**oppA, ABC-type transport system, oligopeptide-family extracellular solute-binding protein, Clostridioides difficile**

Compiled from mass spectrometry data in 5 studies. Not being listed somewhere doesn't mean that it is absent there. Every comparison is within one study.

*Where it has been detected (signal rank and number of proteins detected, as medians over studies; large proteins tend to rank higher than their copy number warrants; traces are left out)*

• spores — no. 170 of 1100 (1 study)
• cultured cells — no. 350 of 1600 (3 studies, 250 to 530)
• cultured cells (Clostridioides difficile with Agathobacter rectalis) — no. 1100 of 1700 (1 study)

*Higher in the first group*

• spores vs vegetative cells — spores of Clostridioides difficile 630 vs vegetative cells of Clostridioides difficile 630 grown in culture — 5.6-fold (n=3)

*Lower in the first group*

• co-culture with Agathobacter rectalis vs mono-culture — Clostridioides difficile 630 grown anaerobically in mGAM medium — 3.1-fold (n=4)